== Equus caballus Lamin A/C (LMNA) [A0A9L0R6R8] ==

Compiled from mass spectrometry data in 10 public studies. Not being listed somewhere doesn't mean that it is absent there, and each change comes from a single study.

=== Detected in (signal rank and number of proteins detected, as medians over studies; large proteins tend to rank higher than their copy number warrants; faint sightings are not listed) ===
myofibroblasts [no. 25 of 3200 (1 study)]
superficial digital flexor tendon [no. 30 of 4600 (1 study)]
common digital extensor tendon [no. 31 of 3800 (1 study)]
deep digital flexor tendon [no. 32 of 3900 (1 study)]
dental pulp [no. 21 of 880 (1 study)]
articular cartilage [no. 98 of 3000 (1 study)]
right ventricle [no. 200 of 4600 (1 study)]
endometrium [no. 260 of 2000 (1 study)]
right atrium [no. 400 of 3900 (2 studies, 140 to 650)]
left atrium [no. 400 of 3100 (3 studies, 160 to 800)]
left ventricle [no. 640 of 3600 (2 studies, 350 to 930)]
synovial fluid [no. 460 of 670 (1 study)]

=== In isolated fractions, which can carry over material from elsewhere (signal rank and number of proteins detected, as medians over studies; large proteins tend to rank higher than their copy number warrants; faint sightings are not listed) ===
superficial digital flexor tendon, interfascicular matrix [no. 6 of 370 (1 study)]
co-culture, culture medium [no. 19 of 600 (1 study)]
superficial digital flexor tendon, fascicles [no. 12 of 230 (1 study)]
myofibroblasts, culture medium [no. 21 of 610 (1 study)]
endometrial mesenchymal stem cells, culture medium [no. 23 of 230 (1 study)]